# PCDHA11 – Protocadherin alpha-11, Homo sapiens

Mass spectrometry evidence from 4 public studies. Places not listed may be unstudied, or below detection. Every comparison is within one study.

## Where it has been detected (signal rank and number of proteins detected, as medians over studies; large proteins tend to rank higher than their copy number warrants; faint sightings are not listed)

- giant cell tumor of bone cells [no. 1600 of 7000 (1 study)]
- osteosarcoma cells [no. 2600 of 7100 (1 study)]
- Ewing sarcoma cells [no. 4200 of 7300 (1 study)]

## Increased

- day 14 of neuronal induction vs undifferentiated iPSCs, in human iPSC-derived cells carrying doxycycline-inducible NGN2, cultured feeder-free: 2x (n=3)
- signet ring carcinoma cells vs non-cancerous epithelial cells, in laser-microdissected cells from formalin-fixed prostate tissue of a patient with signet ring cell carcinoma: quantified only in signet ring cells (n=3)